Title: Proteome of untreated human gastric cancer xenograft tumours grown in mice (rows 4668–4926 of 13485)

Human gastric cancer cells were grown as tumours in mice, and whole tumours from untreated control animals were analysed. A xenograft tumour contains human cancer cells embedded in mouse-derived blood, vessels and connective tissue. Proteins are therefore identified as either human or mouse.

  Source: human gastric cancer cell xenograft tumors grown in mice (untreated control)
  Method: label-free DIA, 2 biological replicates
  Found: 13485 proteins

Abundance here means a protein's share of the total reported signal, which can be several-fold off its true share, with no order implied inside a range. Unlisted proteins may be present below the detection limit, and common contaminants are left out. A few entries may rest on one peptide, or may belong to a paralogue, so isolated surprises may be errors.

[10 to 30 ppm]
  Iron-sulfur clusters transporter ABCB7, mitochondrial (ABCB7) from Homo sapiens
  Actin-binding LIM protein 1 (ABLIM1) from Homo sapiens
  Acyl-coenzyme A thioesterase 2, mitochondrial (Acot2) from Mus musculus
  Malonate--CoA ligase ACSF3, mitochondrial (ACSF3) from Homo sapiens
  Protein argonaute-3 (AGO3) from Homo sapiens
  Type-1 angiotensin II receptor-associated protein (AGTRAP) from Homo sapiens
  A-kinase anchor protein 17A (AKAP17A) from Homo sapiens
  Chitobiosyldiphosphodolichol beta-mannosyltransferase (ALG1) from Homo sapiens
  Ankyrin repeat domain-containing protein 26 (ANKRD26) from Homo sapiens
  Serine/threonine-protein phosphatase 6 regulatory ankyrin repeat subunit B (Ankrd44) from Mus musculus
  AP-5 complex subunit zeta-1 (AP5Z1) from Homo sapiens
  Acylamino-acid-releasing enzyme (Apeh) from Mus musculus
  Arfaptin-2 (ARFIP2) from Homo sapiens
  AT-rich interactive domain-containing protein 1A (ARID1A) from Homo sapiens
  Arpin (Arpin) from Mus musculus
  Arrestin-C (ARR3) from Homo sapiens
  Abnormal spindle-like microcephaly-associated protein (ASPM) from Homo sapiens
  ATPase family AAA domain-containing protein 2B (ATAD2B) from Homo sapiens
  BET1-like protein (BET1L) from Homo sapiens
  Baculoviral IAP repeat-containing protein 2 (BIRC2) from Homo sapiens
  Lys-63-specific deubiquitinase BRCC36 (BRCC3) from Homo sapiens
  Bone marrow stromal antigen 2 (Bst2) from Mus musculus
  Complement component C8 beta chain (C8b) from Mus musculus
  Lymphocyte function-associated antigen 3 (CD58) from Homo sapiens
  Hsp90 co-chaperone Cdc37 (Cdc37) from Mus musculus
  Cyclin-dependent kinase-like 4 (Cdkl4) from Mus musculus
  Centromere-associated protein E (Cenpe) from Mus musculus
  Centrosomal protein of 170 kDa protein B (CEP170B) from Homo sapiens
  Chromatin assembly factor 1 subunit A (CHAF1A) from Homo sapiens
  Protein capicua homolog (Cic) from Mus musculus
  Tetranectin (Clec3b) from Mus musculus
  Dual specificity protein kinase CLK3 (CLK3) from Homo sapiens
  Calmin (CLMN) from Homo sapiens
  Lipid scramblase CLPTM1L (CLPTM1L) from Homo sapiens
  CCR4-NOT transcription complex subunit 4 (CNOT4) from Homo sapiens
  Contactin-associated protein 1 (CNTNAP1) from Homo sapiens
  Cytochrome c oxidase assembly factor 6 homolog (COA6) from Homo sapiens
  Coatomer subunit epsilon (Cope) from Mus musculus
  Copine-2 (CPNE2) from Homo sapiens
  CREB-regulated transcription coactivator 3 (CRTC3) from Homo sapiens
  Cytochrome b-245 chaperone 1 (Cybc1) from Mus musculus
  Cytoglobin (Cygb) from Mus musculus
  D-2-hydroxyglutarate dehydrogenase, mitochondrial (D2HGDH) from Homo sapiens
  Dystroglycan 1 (DAG1) from Homo sapiens
  Death-associated protein kinase 3 (DAPK3) from Homo sapiens
  Drebrin-like protein (Dbnl) from Mus musculus
  DDB1- and CUL4-associated factor 8 (DCAF8) from Homo sapiens
  Protein DDI1 homolog 2 (Ddi2) from Mus musculus
  Probable ATP-dependent RNA helicase DDX52 (DDX52) from Homo sapiens
  Probable ATP-dependent RNA helicase DDX59 (DDX59) from Homo sapiens
  7-dehydrocholesterol reductase (Dhcr7) from Mus musculus
  Dehydrogenase/reductase SDR family member 1 (DHRS1) from Homo sapiens
  Dimethyladenosine transferase (DIMT1) from Homo sapiens
  Disks large-associated protein 5 (DLGAP5) from Homo sapiens
  Dynamin-1 (Dnm1) from Mus musculus
  Deoxynucleotidyltransferase terminal-interacting protein 1 (DNTTIP1) from Homo sapiens
  Diphthine methyl ester synthase (DPH5) from Homo sapiens
  Dipeptidyl peptidase 4 (DPP4) from Homo sapiens
  Segment polarity protein dishevelled homolog DVL-2 (DVL2) from Homo sapiens
  EH domain-containing protein 1 (Ehd1) from Mus musculus
  Etoposide-induced protein 2.4 homolog (EI24) from Homo sapiens
  Interferon-induced, double-stranded RNA-activated protein kinase (Eif2ak2) from Mus musculus
  Elongator complex protein 3 (ELP3) from Homo sapiens
  Protein enabled homolog (ENAH) from Homo sapiens
  Histone acetyltransferase p300 (EP300) from Homo sapiens
  Epithelial cell adhesion molecule (EPCAM) from Homo sapiens
  Epsin-2 (EPN2) from Homo sapiens
  Epithelial-stromal interaction protein 1 (EPSTI1) from Homo sapiens
  Exosome complex component MTR3 (Exosc6) from Mus musculus
  Acyl-CoA 6-desaturase (FADS2) from Homo sapiens
  Protein FAM3C (Fam3c) from Mus musculus
  Fanconi anemia group A protein (FANCA) from Homo sapiens
  F-box/LRR-repeat protein 15 (FBXL15) from Homo sapiens
  F-box/LRR-repeat protein 2 (FBXL2) from Homo sapiens
  Peptidyl-prolyl cis-trans isomerase FKBP10 (Fkbp10) from Mus musculus
  Fibronectin type-III domain-containing protein 3A (FNDC3A) from Homo sapiens
  Protein farnesyltransferase subunit beta (FNTB) from Homo sapiens
  Forkhead box protein K2 (FOXK2) from Homo sapiens
  Protein FRA10AC1 (FRA10AC1) from Homo sapiens
  Follistatin-related protein 1 (FSTL1) from Homo sapiens
  Alpha-ketoglutarate-dependent dioxygenase FTO (FTO) from Homo sapiens
  Frizzled-6 (FZD6) from Homo sapiens
  Cyclin-G-associated kinase (GAK) from Homo sapiens
  Glutamyl-tRNA(Gln) amidotransferase subunit B, mitochondrial (GATB) from Homo sapiens
  Guanylate-binding protein 3 (Gbp3) from Mus musculus
  GDP-L-fucose synthase (Gfus) from Mus musculus
  Glutaredoxin-related protein 5, mitochondrial (GLRX5) from Homo sapiens
  G protein-regulated inducer of neurite outgrowth 1 (GPRIN1) from Homo sapiens
  Glutathione S-transferase theta-1 (GSTT1) from Homo sapiens
  General transcription factor 3C polypeptide 1 (GTF3C1) from Homo sapiens
  General transcription factor 3C polypeptide 2 (GTF3C2) from Homo sapiens
  PTB domain-containing engulfment adapter protein 1 (GULP1) from Homo sapiens
  Glycogen [starch] synthase, muscle (GYS1) from Homo sapiens
  HAUS augmin-like complex subunit 4 (HAUS4) from Homo sapiens
  Haloacid dehalogenase-like hydrolase domain-containing protein 3 (HDHD3) from Homo sapiens
  HEAT repeat-containing protein 3 (HEATR3) from Homo sapiens
  Heme-binding protein 1 (Hebp1) from Mus musculus
  Methyltransferase HEMK2 (HEMK2) from Homo sapiens
  Homer protein homolog 1 (HOMER1) from Homo sapiens
  3-hydroxyacyl-CoA dehydrogenase type-2 (Hsd17b10) from Mus musculus
  Very-long-chain 3-oxoacyl-CoA reductase (Hsd17b12) from Mus musculus
  Heat shock factor protein 1 (HSF1) from Homo sapiens
  Stress-70 protein, mitochondrial (Hspa9) from Mus musculus
  Isoleucine--tRNA ligase, mitochondrial (Iars2) from Mus musculus
  Intercellular adhesion molecule 1 (Icam1) from Mus musculus
  Interferon-induced helicase C domain-containing protein 1 (Ifih1) from Mus musculus
  DNA-binding protein SMUBP-2 (IGHMBP2) from Homo sapiens
  Interleukin-18 (IL18) from Homo sapiens
  Interleukin-1 receptor-associated kinase 4 (IRAK4) from Homo sapiens
  Pre-mRNA-splicing factor ISY1 homolog (ISY1) from Homo sapiens
  Protein ITPRID2 (ITPRID2) from Homo sapiens
  Lysosome-associated membrane glycoprotein 1 (Lamp1) from Mus musculus
  Ragulator complex protein LAMTOR2 (Lamtor2) from Mus musculus
  Leucine--tRNA ligase, cytoplasmic (Lars1) from Mus musculus
  Serine/threonine-protein kinase LATS1 (LATS1) from Homo sapiens
  Inner nuclear membrane protein Man1 (LEMD3) from Homo sapiens
  DNA ligase 1 (LIG1) from Homo sapiens
  Lysosomal acid lipase/cholesteryl ester hydrolase (LIPA) from Homo sapiens
  DISP complex protein LRCH3 (LRCH3) from Homo sapiens
  Leucine-rich repeat and calponin homology domain-containing protein 4 (LRCH4) from Homo sapiens
  Leucine-rich repeat and WD repeat-containing protein 1 (LRWD1) from Homo sapiens
  Meiosis regulator and mRNA stability factor 1 (MARF1) from Homo sapiens
  Magnesium-dependent phosphatase 1 (MDP1) from Homo sapiens
  Mediator of RNA polymerase II transcription subunit 17 (MED17) from Homo sapiens
  N(6)-adenosine-methyltransferase catalytic subunit METTL3 (METTL3) from Homo sapiens
  Alpha-1,3-mannosyl-glycoprotein 2-beta-N-acetylglucosaminyltransferase (MGAT1) from Homo sapiens
  Mitotic deacetylase-associated SANT domain protein (MIDEAS) from Homo sapiens
  Target of rapamycin complex subunit LST8 (MLST8) from Homo sapiens
  Large ribosomal subunit protein bL20m (MRPL20) from Homo sapiens
  Large ribosomal subunit protein bL33m (MRPL33) from Homo sapiens
  Macrophage scavenger receptor types I and II (Msr1) from Mus musculus
  NADH-ubiquinone oxidoreductase chain 4 (MT-ND4) from Homo sapiens
  Myotrophin (Mtpn) from Mus musculus
  Myoferlin (Myof) from Mus musculus
  NAD kinase 2, mitochondrial (NADK2) from Homo sapiens
  Asparagine--tRNA ligase, cytoplasmic (Nars1) from Mus musculus
  Nibrin (NBN) from Homo sapiens
  Nucleoporin NDC1 (NDC1) from Homo sapiens
  Nuclear distribution protein nudE homolog 1 (NDE1) from Homo sapiens
  NADH dehydrogenase [ubiquinone] iron-sulfur protein 4, mitochondrial (NDUFS4) from Homo sapiens
  NF-kappa-B inhibitor-interacting Ras-like protein 1 (NKIRAS1) from Homo sapiens
  Polynucleotide 5'-hydroxyl-kinase NOL9 (NOL9) from Homo sapiens
  NPC intracellular cholesterol transporter 1 (NPC1) from Homo sapiens
  Nuclear receptor-binding factor 2 (NRBF2) from Homo sapiens
  Nuclear exosome regulator NRDE2 (NRDE2) from Homo sapiens
  Neurogranin (NRGN) from Homo sapiens
  Non-structural maintenance of chromosomes element 3 homolog (NSMCE3) from Homo sapiens
  Cytosolic 5'-nucleotidase 3A (NT5C3A) from Homo sapiens
  Nuclear pore complex protein Nup214 (Nup214) from Mus musculus
  Nuclear valosin-containing protein-like (NVL) from Homo sapiens
  2-oxoglutarate and iron-dependent oxygenase domain-containing protein 3 (OGFOD3) from Homo sapiens
  Origin recognition complex subunit 5 (ORC5) from Homo sapiens
  Ig kappa chain V-II region 2S1.3 (P01629) from Mus musculus
  Ig kappa chain V-IV region S107B (P01680) from Mus musculus
  RNA polymerase II-associated factor 1 homolog (PAF1) from Homo sapiens
  PALM2-AKAP2 fusion protein (Pakap) from Mus musculus
  4'-phosphopantetheine phosphatase (PANK4) from Homo sapiens
  Pterin-4-alpha-carbinolamine dehydratase 2 (PCBD2) from Homo sapiens
  Protein piccolo (PCLO) from Homo sapiens
  PDZ domain-containing protein 8 (PDZD8) from Homo sapiens
  ATP-dependent 6-phosphofructokinase, muscle type (Pfkm) from Mus musculus
  ATP-dependent 6-phosphofructokinase, platelet type (Pfkp) from Mus musculus
  Serine/threonine-protein phosphatase PGAM5, mitochondrial (Pgam5) from Mus musculus
  Phosphoglucomutase-like protein 5 (Pgm5) from Mus musculus
  Phosphorylase b kinase regulatory subunit alpha, skeletal muscle isoform (PHKA1) from Homo sapiens
  Presequence protease, mitochondrial (Pitrm1) from Mus musculus
  Plakophilin-4 (PKP4) from Homo sapiens
  Pleckstrin homology domain-containing family A member 3 (PLEKHA3) from Homo sapiens
  Pleckstrin homology domain-containing family A member 6 (PLEKHA6) from Homo sapiens
  Pleckstrin homology domain-containing family F member 1 (PLEKHF1) from Homo sapiens
  Pleckstrin homology domain-containing family O member 2 (Plekho2) from Mus musculus
  DNA-directed RNA polymerase III subunit RPC10 (Polr3k) from Mus musculus
  Inositol hexakisphosphate and diphosphoinositol-pentakisphosphate kinase 2 (PPIP5K2) from Homo sapiens
  Serine/threonine-protein phosphatase 2A 56 kDa regulatory subunit beta isoform (PPP2R5B) from Homo sapiens
  Guanine nucleotide-exchange factor SEC12 (PREB) from Homo sapiens
  cAMP-dependent protein kinase catalytic subunit beta (Prkacb) from Mus musculus
  Pre-mRNA-splicing factor 18 (PRPF18) from Homo sapiens
  Pre-mRNA-processing factor 39 (PRPF39) from Homo sapiens
  Protein PRRC1 (Prrc1) from Mus musculus
  Peroxiredoxin-like 2C (PRXL2C) from Homo sapiens
  Polypyrimidine tract-binding protein 3 (PTBP3) from Homo sapiens
  Poliovirus receptor (PVR) from Homo sapiens
  Periodic tryptophan protein 2 homolog (PWP2) from Homo sapiens
  Glycogen phosphorylase, liver form (Pygl) from Mus musculus
  Transcriptional regulator QRICH1 (QRICH1) from Homo sapiens
  RNA-binding protein Raly (Raly) from Mus musculus
  E3 SUMO-protein ligase RanBP2 (Ranbp2) from Mus musculus
  Ribosomal biogenesis factor (RBIS) from Homo sapiens
  RNA-binding protein 15 (RBM15) from Homo sapiens
  Protein RCC2 (Rcc2) from Mus musculus
  Man(5)GlcNAc(2)-PP-dolichol translocation protein RFT1 (RFT1) from Homo sapiens
  RANBP2-like and GRIP domain-containing protein 5/6 (RGPD5) from Homo sapiens
  Regulator of G-protein signaling 3 (Rgs3) from Mus musculus
  RILP-like protein 1 (RILPL1) from Homo sapiens
  E3 ubiquitin-protein ligase RLIM (Rlim) from Mus musculus
  E3 ubiquitin-protein ligase RNF126 (Rnf126) from Mus musculus
  E3 ubiquitin-protein ligase RNF8 (RNF8) from Homo sapiens
  RNA-binding region-containing protein 3 (RNPC3) from Homo sapiens
  Retrotransposon Gag-like protein 8C (RTL8C) from Homo sapiens
  RWD domain-containing protein 4 (RWDD4) from Homo sapiens
  Protein Smaug homolog 1 (SAMD4A) from Homo sapiens
  Protein scribble homolog (SCRIB) from Homo sapiens
  Syndecan-1 (SDC1) from Homo sapiens
  Stromal cell-derived factor 2-like protein 1 (SDF2L1) from Homo sapiens
  Small EDRK-rich factor 1 (SERF1A) from Homo sapiens
  Protein Z-dependent protease inhibitor (Serpina10) from Mus musculus
  Heparin cofactor 2 (Serpind1) from Mus musculus
  Glia-derived nexin (SERPINE2) from Homo sapiens
  N-lysine methyltransferase SETD6 (SETD6) from Homo sapiens
  Epsilon-sarcoglycan (SGCE) from Homo sapiens
  Endophilin-A2 (Sh3gl1) from Mus musculus
  E3 ubiquitin-protein ligase SH3RF2 (SH3RF2) from Homo sapiens
  Spindle and kinetochore-associated protein 3 (SKA3) from Homo sapiens
  Superkiller complex protein 8 (SKIC8) from Homo sapiens
  Protein-lysine N-trimethyltransferase SMYD5 (SMYD5) from Homo sapiens
  Smad nuclear-interacting protein 1 (SNIP1) from Homo sapiens
  U5 small nuclear ribonucleoprotein 40 kDa protein (Snrnp40) from Mus musculus
  Sorting nexin-15 (SNX15) from Homo sapiens
  Sorting nexin-27 (SNX27) from Homo sapiens
  Spermatogenesis-associated protein 20 (SPATA20) from Homo sapiens
  Spectrin beta chain, non-erythrocytic 1 (Sptbn1) from Mus musculus
  Sulfiredoxin-1 (SRXN1) from Homo sapiens
  RNA polymerase II subunit A C-terminal domain phosphatase SSU72 (SSU72) from Homo sapiens
  STAM-binding protein (STAMBP) from Homo sapiens
  Serine/threonine-protein kinase 3 (STK3) from Homo sapiens
  Stonin-2 (STON2) from Homo sapiens
  Surfeit locus protein 2 (SURF2) from Homo sapiens
  Supervillin (SVIL) from Homo sapiens
  Heterogeneous nuclear ribonucleoprotein Q (Syncrip) from Mus musculus
  Tubulin-folding cofactor B (Tbcb) from Mus musculus
  Tyrosyl-DNA phosphodiesterase 1 (TDP1) from Homo sapiens
  Telomeric repeat-binding factor 2 (TERF2) from Homo sapiens
  THO complex subunit 6 (THOC6) from Homo sapiens
  Mitochondrial import inner membrane translocase subunit Tim23 (TIMM23/TIMM23B) from Homo sapiens
  Transmembrane channel-like protein 7 (TMC7) from Homo sapiens
  Transmembrane protein 214 (TMEM214) from Homo sapiens
  TNF receptor-associated factor 2 (TRAF2) from Homo sapiens
  Trafficking protein particle complex subunit 6B (TRAPPC6B) from Homo sapiens
  Trafficking protein particle complex subunit 8 (TRAPPC8) from Homo sapiens
  Tripartite motif-containing protein 16 (TRIM16) from Homo sapiens
  Tetraspanin-14 (TSPAN14) from Homo sapiens
  U5 small nuclear ribonucleoprotein TSSC4 (TSSC4) from Homo sapiens
  Thioredoxin reductase 3 (TXNRD3) from Homo sapiens
  Ubiquitin-associated protein 2 (UBAP2) from Homo sapiens
  Regulator of nonsense transcripts 2 (UPF2) from Homo sapiens
  Cytochrome b-c1 complex subunit 7 (Uqcrb) from Mus musculus
  Ubiquitin carboxyl-terminal hydrolase 3 (USP3) from Homo sapiens
  U3 small nucleolar RNA-associated protein 4 homolog (UTP4) from Homo sapiens
  Wings apart-like protein homolog (WAPL) from Homo sapiens
  WD repeat domain phosphoinositide-interacting protein 4 (WDR45) from Homo sapiens
  Exportin-6 (XPO6) from Homo sapiens
  Palmitoyltransferase ZDHHC5 (ZDHHC5) from Homo sapiens
  Zinc finger protein ZFPM2 (ZFPM2) from Homo sapiens
  Zinc finger FYVE domain-containing protein 1 (ZFYVE1) from Homo sapiens
  Zinc fingers and homeoboxes protein 3 (ZHX3) from Homo sapiens
  Zinc finger protein 24 (ZNF24) from Homo sapiens
  E3 ubiquitin-protein ligase ZNRF2 (ZNRF2) from Homo sapiens
  Zinc finger SWIM domain-containing protein 8 (ZSWIM8) from Homo sapiens
  Protein zyg-11 homolog B (ZYG11B) from Homo sapiens